## SAM35 (Sorting assembly machinery 35 kDa subunit) in Saccharomyces cerevisiae

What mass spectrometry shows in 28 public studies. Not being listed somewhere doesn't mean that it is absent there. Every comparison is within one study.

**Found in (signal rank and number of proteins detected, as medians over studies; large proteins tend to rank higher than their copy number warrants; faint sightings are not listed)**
* cultured cells  rank 2200 of 4000 (19 studies, middle half 2000 to 2400)

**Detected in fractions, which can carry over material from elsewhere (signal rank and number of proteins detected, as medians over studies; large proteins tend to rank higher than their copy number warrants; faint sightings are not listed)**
* cultured cells, mitochondria  rank 600 of 2800 (5 studies, 360 to 860)
* cultured cells, 3,000 g pellet  rank 1100 of 3900 (1 study)

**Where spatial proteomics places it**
* mitochondrion  yeast cells

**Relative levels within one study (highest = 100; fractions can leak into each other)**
* fractions of cultured cells: 3,000 g pellet 100, 1,000 g pellet 78, 6,000 g pellet 28

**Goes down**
* 42 °C for 60 min vs 25 °C, Hsf1-depleted Msn2/4-deleted cells, in Saccharomyces cerevisiae cells: 2.3-fold (n=3)
* desiccated and rehydrated soluble fraction vs total lysate, in clarified lysate of Saccharomyces cerevisiae BY4742 cells from log-phase culture: 1.5-fold (n=3)

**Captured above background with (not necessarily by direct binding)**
* ALFA-tagged Lcb1 lacking transmembrane helix 1 pull-down vs untagged control pull-down, in anti-ALFA pull-downs from Saccharomyces cerevisiae cells: 2.3-fold (n=3)
* FLAG-Tom40(beta2-19) pull-down vs wild type with no FLAG-tagged bait, in anti-FLAG pull-downs from Saccharomyces cerevisiae YPH499 cells: 54-fold (n=3)
* intermembrane space APEX vs no APEX, wild type, in streptavidin pull-downs of biotinylated proteins from isolated mitochondria of Saccharomyces cerevisiae: quantified only in WT IMS-APEX (n=4)